Compounds identified in human feces from an adult twin cohort

Stool samples were collected from adult twins enrolled in a study of non-alcoholic fatty liver disease (NAFLD), where fat builds up in the liver and can progress to inflammation and scarring. The aim was to find non-invasive markers of disease severity. Small molecules were extracted and analysed by reverse-phase liquid chromatography with tandem mass spectrometry in positive ion mode, and named by matching fragment spectra to reference libraries.

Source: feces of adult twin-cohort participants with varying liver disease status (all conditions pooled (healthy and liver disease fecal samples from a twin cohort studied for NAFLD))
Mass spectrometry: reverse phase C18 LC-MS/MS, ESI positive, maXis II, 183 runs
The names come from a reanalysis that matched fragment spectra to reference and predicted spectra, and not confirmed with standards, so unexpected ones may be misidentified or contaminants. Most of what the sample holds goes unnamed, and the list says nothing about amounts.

| metabolite | runs seen in |
| --- | --- |
| 12-Ketolithocholic acid | 129/183 |
| Piperine | 46/183 |
| Tetrahydroharman-3-carboxylic acid | 38/183 |
| Tryptophan | 37/183 |
| N-Acetylphenylalanine | 29/183 |
| Phe-C4:0 | 18/183 |
| Losartan carboxylic acid | 13/183 |
| Piperolein B | 11/183 |
| Indole-3-carboxylic acid | 10/183 |

The list mixes host, microbial, dietary and drug-derived compounds. 12-Ketolithocholic acid is a secondary bile acid formed by gut bacteria, and indole-3-carboxylic acid and tetrahydroharman-3-carboxylic acid are tryptophan-related compounds that also come from the diet. Piperine and piperolein B come from black pepper, and losartan carboxylic acid is the active metabolite of a blood-pressure drug, so their presence reflects what participants ate or took.